## UHRF1 (ICBP90)-binding protein 1 (Uhrf1bp1) in Mus musculus

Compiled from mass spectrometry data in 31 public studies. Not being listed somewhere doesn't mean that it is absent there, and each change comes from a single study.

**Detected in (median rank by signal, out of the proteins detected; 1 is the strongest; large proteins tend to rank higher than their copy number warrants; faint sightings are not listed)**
• reticulocytes; no. 1400 of 2500 (1 study)
• MH22a cells; no. 2900 of 6300 (1 study)
• NSC-34 cells; no. 3000 of 6300 (1 study)
• thalamus; no. 3600 of 8800 (1 study)
• N9 microglia; no. 3200 of 6300 (1 study)
• quadriceps muscle; no. 2500 of 4000 (1 study)
• brain; no. 3800 of 7600 (3 studies, 2600 to 3800)
• liver; no. 3800 of 7900 (7 studies, 3100 to 6200)
• cortical neurons; no. 3600 of 6900 (1 study)
• cortical astrocytes; no. 3500 of 6500 (1 study)
• striatum; no. 3900 of 7800 (1 study)
• podocytes; no. 3800 of 7400 (1 study)
• midbrain; no. 3300 of 5100 (1 study)
• ML-1 cells; no. 4100 of 7000 (1 study)
• hippocampus; no. 4300 of 7700 (3 studies, 4100 to 4400)
• kidney; no. 4500 of 8200 (3 studies, 3200 to 5500)
• cerebellum; no. 4200 of 6900 (1 study)
• posterior presomitic mesoderm; no. 4400 of 7400 (1 study)
• glomeruli; no. 5100 of 9700 (1 study)
• anterior presomitic mesoderm; no. 4500 of 7500 (1 study)
• somites; no. 4700 of 7500 (1 study)
• CGR8 cells; no. 4200 of 6000 (1 study)
• IMG microglial cells; no. 5500 of 8100 (1 study)

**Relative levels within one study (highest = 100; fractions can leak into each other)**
• brain 100, liver 57, kidney 56

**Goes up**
• FOXK1 overexpression vs empty vector, both activated with CD3/CD28 for 48 h — primary CD4+ T cells from mice transduced with a Foxk1 vector vs primary CD4+ T cells from mice transduced with an empty vector — 1.6× (n=4)
• CD3/CD28 activation for 48 h vs non-stimulated, empty vector — primary CD4+ T cells from mice transduced with an empty vector — 1.5× (n=4)
• IL-4 vs untreated — cultured primary mouse mast cells — 1.7× (n=4)
• IgE and IL-4 vs untreated — cultured primary mouse mast cells — 2.2× (n=4)
• IL-4 and IL-33 vs untreated — cultured primary mouse mast cells — 1.8× (n=4)
• postnatal day 5 vs day 2 — oocytes isolated from mouse ovaries — 2.7× (n=6)

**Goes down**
• 4 weeks vs 1 week of age — spleen of C57BL/6J mice — 1.9× (n=10)

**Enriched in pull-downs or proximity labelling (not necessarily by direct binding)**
• anti-α5 IP vs anti-Gria2/3 control IP — immunoprecipitates from mouse olfactory bulb extract — 4× (n=4)

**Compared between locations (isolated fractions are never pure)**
• kidney vs brain — Mus musculus — 1.8× lower (n=2)
• kidney vs brain — Mus musculus — 1.4× lower (n=2)
• liver vs brain — Mus musculus — 1.8× lower (n=2)

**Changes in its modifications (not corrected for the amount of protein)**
• S1095 phosphorylation (UID84532): 1 Gy X-rays vs unirradiated, 5 min after irradiation — mouse IB10 embryonic stem cells — 2.2× lower (n=6)
• S1095 phosphorylation (UID84532): 1 Gy X-rays vs unirradiated, 4 h after irradiation — mouse IB10 embryonic stem cells — 1.6× lower (n=6)
• S1095 phosphorylation (UID84532): 0.1 Gy X-rays vs unirradiated, 24 h after irradiation — mouse IB10 embryonic stem cells — 1.7× lower (n=6)
• S1098 phosphorylation (UID84533): 1 Gy X-rays vs unirradiated, 5 min after irradiation — mouse IB10 embryonic stem cells — 2.2× lower (n=6)
• S1098 phosphorylation (UID84533): 1 Gy X-rays vs unirradiated, 4 h after irradiation — mouse IB10 embryonic stem cells — 1.6× lower (n=6)
• S1098 phosphorylation (UID84533): 0.1 Gy X-rays vs unirradiated, 24 h after irradiation — mouse IB10 embryonic stem cells — 1.7× lower (n=6)